Bos taurus SLC44A1 Choline transporter-like protein

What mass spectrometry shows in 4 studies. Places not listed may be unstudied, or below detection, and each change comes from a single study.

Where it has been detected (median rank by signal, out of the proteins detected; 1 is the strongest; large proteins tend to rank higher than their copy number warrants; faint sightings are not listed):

- cerebral cortex | #750 of 1200 (1 study)
- rumen epithelium | #1800 of 3000 (1 study)
- arcuate nucleus | #2200 of 4300 (1 study)
- kidney | #2500 of 5200 (1 study)